**Macaca fascicularis VSNL1 Visinin-like protein 1**

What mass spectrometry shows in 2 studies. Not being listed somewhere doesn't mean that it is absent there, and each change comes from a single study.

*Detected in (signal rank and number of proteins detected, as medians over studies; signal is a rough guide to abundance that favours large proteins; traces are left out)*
* cerebral cortex | rank 93 of 5300 (1 study)
* spinal cord | rank 150 of 5200 (1 study)

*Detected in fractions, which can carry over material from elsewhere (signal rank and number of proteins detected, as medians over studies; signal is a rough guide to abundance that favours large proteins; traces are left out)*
* cerebral cortex, synaptosomes | rank 43 of 7900 (1 study)